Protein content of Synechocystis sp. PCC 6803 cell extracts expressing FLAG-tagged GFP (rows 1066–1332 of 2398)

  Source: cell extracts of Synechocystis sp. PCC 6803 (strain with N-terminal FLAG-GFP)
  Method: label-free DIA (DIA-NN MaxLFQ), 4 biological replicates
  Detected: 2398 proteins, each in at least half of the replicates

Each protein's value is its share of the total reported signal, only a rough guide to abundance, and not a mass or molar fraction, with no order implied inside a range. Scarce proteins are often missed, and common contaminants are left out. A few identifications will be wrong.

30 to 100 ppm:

| gene | protein |
| --- | --- |
| 3xFLAG |  |
| abfB | Arabinofuranosidase |
| accA | Acetyl-coenzyme A carboxylase carboxyl transferase subunit alpha |
| adk2 | Adenylate kinase 2 |
| arsI2 | Arsenate reductase ArsI2 |
| bcp | Bacterioferritin comigratory protein |
| bioB | Biotin synthase |
| cbiH | Precorrin methylase |
| cbiX | Sirohydrochlorin cobaltochelatase |
| ccmO | Carboxysome assembly protein CcmO |
| chlB | Light-independent protochlorophyllide reductase subunit B |
| chlD | Magnesium-chelatase subunit ChlD |
| clpX | ATP-dependent Clp protease ATP-binding subunit ClpX |
| cpcE | Phycocyanobilin lyase subunit alpha |
| cpcF | Phycocyanin alpha phycocyanobilin lyase CpcF |
| crtB | 15-cis-phytoene synthase |
| cscK | Fructokinase |
| csd | Probable cysteine desulfurase |
| ctaC | Cytochrome c oxidase subunit 2 |
| ctpA | Carboxyl-terminal-processing protease |
| cysQ | Ammonium transport protein |
| desD | sn-1 linoleoyl-lipid 6-desaturase |
| divK | Cell division response regulator DivK |
| era | GTPase Era |
| erg6 | Delta(24)-sterol C-methyltransferase |
| fabZ | 3-hydroxyacyl-[acyl-carrier-protein] dehydratase FabZ |
| fni | Isopentenyl-diphosphate delta-isomerase |
| folC | Folyl-polyglutamate synthetase |
| frmA | S-(hydroxymethyl)glutathione dehydrogenase |
| ftrC | Ferredoxin-thioredoxin reductase, catalytic chain |
| ftsH1 | ATP-dependent zinc metalloprotease FtsH 1 |
| gcvP | Glycine dehydrogenase (decarboxylating) |
| gdh | Glucose dehydrogenase |
| glsA | Glutaminase |
| gmhA | Phosphoheptose isomerase |
| gspD | General secretion pathway protein D |
| hhoB | Putative serine protease HhoB |
| hisB | Imidazoleglycerol-phosphate dehydratase |
| hypE | Hydrogenase expression/formation protein HypE |
| IAP75 | Chloroplast import-associated channel IAP75 |
| kaiA | Circadian clock oscillator protein KaiA |
| kaiB3 | Circadian clock protein KaiB3 |
| livF | High-affinity branched-chain amino acid transport ATP-binding protein BraG |
| lytB | Amidase enhancer |
| manA | Mannose-6-phosphate isomerase |
| menG | 2-phytyl-1,4-naphtoquinone methyltransferase |
| mfd | Transcription-repair-coupling factor |
| minE | Putative cell division topological specificity factor |
| mntC | Mn transporter MntC |
| murT | Lipid II isoglutaminyl synthase (glutamine-hydrolyzing) subunit MurT |
| mutM | Formamidopyrimidine-DNA glycosylase |
| nadA | Quinolinate synthase |
| narB | Nitrate reductase |
| ndh | NADH dehydrogenase |
| ndhD1 | NAD(P)H-quinone oxidoreductase chain 4-1 |
| ndhF | NAD(P)H-quinone oxidoreductase chain 5 |
| nhaS1 | Low-affinity Na(+)/H(+) antiporter NhaS1 |
| nhaS3 | High-affinity Na(+)/H(+) antiporter NhaS3 |
| nifS | NifS protein |
| nrdA | Ribonucleoside-diphosphate reductase subunit alpha |
| nrdR | Transcriptional repressor NrdR |
| nrtB | Nitrate import permease protein NrtB |
| petF | Ferredoxin |
| phaC | Poly(3-hydroxyalkanoate) polymerase subunit PhaC |
| phaE | Poly(3-hydroxyalkanoate) polymerase subunit PhaE |
| pheA | Prephenate dehydratase |
| plsY | Glycerol-3-phosphate acyltransferase |
| pma1 | Cation-transporting ATPase pma1 |
| pntA | proton-translocating NAD(P)(+) transhydrogenase |
| prfB | Peptide chain release factor 2 |
| proB | Glutamate 5-kinase |
| psaK2 | Photosystem I reaction center subunit PsaK 2 |
| purE | N5-carboxyaminoimidazole ribonucleotide mutase |
| rfbA | Glucose-1-phosphate thymidylyltransferase |
| rfbJ | RfbJ protein |
| rimM | Ribosome maturation factor RimM |
| rnc2 | Ribonuclease 3 2 |
| rpaA | DNA-binding dual master transcriptional regulator RpaA |
| sll0007 | Sll0007 protein |
| sll0008 | Sll0008 protein |
| sll0022 | Sll0022 protein |
| sll0033 | prolycopene isomerase |
| sll0036 | Uncharacterized protein sll0036 |
| sll0040 | Sll0040 protein |
| sll0043 | histidine kinase |
| sll0044 | Sll0044 protein |
| sll0066 | Sll0066 protein |
| sll0141 | Sll0141 protein |
| sll0169 | Sll0169 protein |
| sll0176 | Sll0176 protein |
| sll0182 | Uncharacterized ABC transporter ATP-binding protein sll0182 |
| sll0188 | Sll0188 protein |
| sll0225 | Sll0225 protein |
| sll0263 | Sll0263 protein |
| sll0321 | Sll0321 protein |
| sll0410 | Putative esterase sll0410 |
| sll0413 | Sll0413 protein |
| sll0415 | Uncharacterized ABC transporter ATP-binding protein sll0415 |
| sll0447 | Sll0447 protein |
| sll0456 | Sll0456 protein |
| sll0489 | ABC transporter |
| sll0513 | Sll0513 protein |
| sll0546 | Uncharacterized protein sll0546 |
| sll0606 | Sll0606 protein |
| sll0623 | Sll0623 protein |
| sll0625 | Sll0625 protein |
| sll0630 | Sll0630 protein |
| sll0638 | Sll0638 protein |
| sll0662 | Ferredoxin |
| sll0672 | Cation-transporting ATPase E1-E2 ATPase |
| sll0827 | Sll0827 protein |
| sll0877 | Sll0877 protein |
| sll0909 | Sll0909 protein |
| sll0933 | Sll0933 protein |
| sll0944 | Uncharacterized protein sll0944 |
| sll0980 | Sll0980 protein |
| sll1062 | Sll1062 protein |
| sll1064 | Sll1064 protein |
| sll1071 | Sll1071 protein |
| sll1072 | Sll1072 protein |
| sll1178 | Uncharacterized protein sll1178 |
| sll1217 | Sll1217 protein |
| sll1222 | Sll1222 protein |
| sll1233 | Sll1233 protein |
| sll1254 | UPF0053 protein sll1254 |
| sll1315 | Sll1315 protein |
| sll1334 | Sll1334 protein |
| sll1353 | histidine kinase |
| sll1461 | Sll1461 protein |
| sll1481 | Sll1481 protein |
| sll1495 | Sll1495 protein |
| sll1505 | Sll1505 protein |
| sll1515 | Sll1515 protein |
| sll1555 | histidine kinase |
| sll1613 | Uncharacterized protein sll1613 |
| sll1672 | histidine kinase |
| sll1673 | Regulatory components of sensory transduction system |
| sll1696 | Sll1696 protein |
| sll1734 | Sll1734 protein |
| sll1739 | Sll1739 protein |
| sll1766 | Uncharacterized protein sll1766 |
| sll1770 | Uncharacterized protein sll1770 |
| sll1837 | Sll1837 protein |
| sll1862 | Sll1862 protein |
| sll1891 | Sll1891 protein |
| sll1892 | Sll1892 protein |
| sll1911 | Sll1911 protein |
| sll1925 | Sll1925 protein |
| sll1934 | Sll1934 protein |
| sll1938 | Sll1938 protein |
| sll5033 | Sll5033 protein |
| sll5042 | Sll5042 protein |
| sll5128 | Uncharacterized protein |
| sll6036 | ParA family chromosome partitioning protein |
| sll7043 | Uncharacterized protein |
| sll7063 | DUF324 domain-containing protein |
| sll8007 | DUF5615 domain-containing protein |
| sll8049 | type I site-specific deoxyribonuclease |
| slr0007 | Slr0007 protein |
| slr0021 | Putative protease slr0021 |
| slr0093 | DnAJ-like protein slr0093 |
| slr0111 | Slr0111 protein |
| slr0197 | phospholipase D |
| slr0245 | Uncharacterized protein slr0245 |
| slr0328 | Putative low molecular weight protein-tyrosine-phosphatase slr0328 |
| slr0362 | Slr0362 protein |
| slr0398 | Slr0398 protein |
| slr0427 | CinA-like protein |
| slr0438 | Slr0438 protein |
| slr0440 | Slr0440 protein |
| slr0482 | Slr0482 protein |
| slr0516 | Uncharacterized protein slr0516 |
| slr0581 | Slr0581 protein |
| slr0586 | Slr0586 protein |
| slr0591 | Ribonucleoside-diphosphate reductase subunit beta |
| slr0619 | Slr0619 protein |
| slr0664 | Slr0664 protein |
| slr0666 | Slr0666 protein |
| slr0667 | Slr0667 protein |
| slr0723 | Slr0723 protein |
| slr0765 | Slr0765 protein |
| slr0773 | Slr0773 protein |
| slr0829 | Slr0829 protein |
| slr0842 | Slr0842 protein |
| slr0871 | Slr0871 protein |
| slr0878 | Slr0878 protein |
| slr0890 | Slr0890 protein |
| slr0903 | Uncharacterized protein slr0903 |
| slr0904 | Slr0904 protein |
| slr0918 | Methionine aminopeptidase A |
| slr0923 | Probable small ribosomal subunit protein cS23 |
| slr0937 | Slr0937 protein |
| slr0953 | sucrose-phosphate phosphatase |
| slr0977 | Transport permease protein |
| slr1066 | Slr1066 protein |
| slr1073 | Slr1073 protein |
| slr1076 | Slr1076 protein |
| slr1101 | Universal stress protein Slr1101 |
| slr1122 | Slr1122 protein |
| slr1143 | Slr1143 protein |
| slr1167 | Uncharacterized oxidoreductase slr1167 |
| slr1173 | Slr1173 protein |
| slr1195 | Slr1195 protein |
| slr1208 | Short-chain alcohol dehydrogenase family |
| slr1218 | Slr1218 protein |
| slr1263 | Slr1263 protein |
| slr1275 | Slr1275 protein |
| slr1302 | Slr1302 protein |
| slr1340 | Slr1340 protein |
| slr1393 | histidine kinase |
| slr1395 | Slr1395 protein |
| slr1398 | Slr1398 protein |
| slr1407 | Slr1407 protein |
| slr1417 | Uncharacterized protein slr1417 |
| slr1420 | Slr1420 protein |
| slr1437 | Slr1437 protein |
| slr1468 | Tymocyte protein cThy28kD |
| slr1472 | Slr1472 protein |
| slr1503 | Slr1503 protein |
| slr1610 | Slr1610 protein |
| slr1612 | Slr1612 protein |
| slr1613 | Slr1613 protein |
| slr1659 | Slr1659 protein |
| slr1667 | Slr1667 protein |
| slr1687 | Slr1687 protein |
| slr1732 | Slr1732 protein |
| slr1748 | Slr1748 protein |
| slr1768 | Slr1768 protein |
| slr1800 | Slr1800 protein |
| slr1814 | Slr1814 protein |
| slr1819 | Uncharacterized protein slr1819 |
| slr1928 | Slr1928 protein |
| slr1931 | Slr1931 protein |
| slr1949 | Thylakoid membrane protein slr1949 |
| slr2000 | Slr2000 protein |
| slr2053 | Slr2053 protein |
| slr2105 | Slr2105 protein |
| slr2141 | Methylenetetrahydrofolate reductase |
| slr5118 | Slr5118 protein |
| slr5119 | Slr5119 protein |
| slr6016 | Slr6016 protein |
| slr6056 | Slr6056 protein |
| slr6102 | Type I restriction enzyme endonuclease subunit |
| slr7061 | CRISPR-associated protein TM1812 |
| slr8030 | Slr8030 protein |
| smc | Chromosome partition protein Smc |
| speA1 | Biosynthetic arginine decarboxylase 1 |
| spkB | Serine/threonine-protein kinase B |
| spkD | Serine/threonine-protein kinase D |
| srrA | SrrA |
| ssl0787 | Ssl0787 protein |
| ssl3829 | Ssl3829 protein |
| ssr1698 | Ssr1698 protein |
| ssr3304 | Ssr3304 protein |
| ssr6048 | Ssr6048 protein |
| sucC | Succinate--CoA ligase |
| surE | 5'-nucleotidase SurE |
| trmD | tRNA (guanine-N(1)-)-methyltransferase |
| trmFO | Methylenetetrahydrofolate--tRNA-(uracil-5-)-methyltransferase TrmFO |
| trpG | Anthranilate synthase component II |
| tyrA | Prephenate dehydrogenase |
| ureA | Urease subunit gamma |
| xthA | Exodeoxyribonuclease III |
| ycf22 | Ycf22 protein |
| ycf23 | Ycf23 protein |
| ycf37 | Ycf37 gene product |
| ydiU | Protein nucleotidyltransferase YdiU |